# Ubiquitin carboxyl-terminal hydrolase (A0A140VJZ4) in Homo sapiens

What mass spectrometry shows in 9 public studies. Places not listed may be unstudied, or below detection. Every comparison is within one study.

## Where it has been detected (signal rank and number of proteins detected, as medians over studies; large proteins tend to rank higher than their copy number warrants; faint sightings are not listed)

- coronary artery smooth muscle cells [#1000 of 3600 (2 studies, 960 to 1000)]
- T24 cells [#1700 of 5700 (1 study)]
- blood platelets [#1900 of 4100 (1 study)]
- neutrophils [#1700 of 2500 (1 study)]
- AML cells [#2700 of 5700 (1 study)]
- T2 cells [#2700 of 4700 (1 study)]
- THP-1 cells [#3300 of 4800 (1 study)]

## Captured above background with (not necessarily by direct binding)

- TLR7 probe vs IgG control, in streptavidin pull-downs of cell-surface proximity-labelled human MEL562 melanoma cells: 8.1-fold (n=3)